# Felis catus Heterogeneous nuclear ribonucleoprotein H3 (HNRNPH3)

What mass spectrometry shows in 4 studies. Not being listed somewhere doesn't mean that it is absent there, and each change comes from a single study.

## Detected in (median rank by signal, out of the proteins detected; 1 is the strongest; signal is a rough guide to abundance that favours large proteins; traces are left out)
brain: rank 480 of 1300 (1 study)
connective tissue: rank 640 of 1800 (1 study)
oocytes: rank 1100 of 3200 (1 study)
renal cortex: rank 1400 of 2600 (1 study)
skeletal muscle: rank 1300 of 2100 (1 study)
renal medulla: rank 1400 of 2400 (1 study)